**Ser-Ile-Asp**

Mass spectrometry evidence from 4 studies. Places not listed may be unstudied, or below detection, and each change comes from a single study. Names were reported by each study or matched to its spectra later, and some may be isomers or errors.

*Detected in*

infected red blood cells (Plasmodium falciparum with Homo sapiens) | 4 studies

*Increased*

MMV030084 (10x IC50, 2.5 h) vs untreated [MACS-purified trophozoite-stage Plasmodium falciparum 3D7-infected human red blood cells]: 1.5× (n=3)

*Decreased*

MMV1578884 (10x IC50, 2.5 h) vs no drug [purified 3D7 Plasmodium falciparum-infected human red blood cells]: 1.9× (n=3)
TCMDC-124553 (10x IC50, 2.5 h) vs no drug [purified 3D7 Plasmodium falciparum-infected human red blood cells]: 2× (n=3)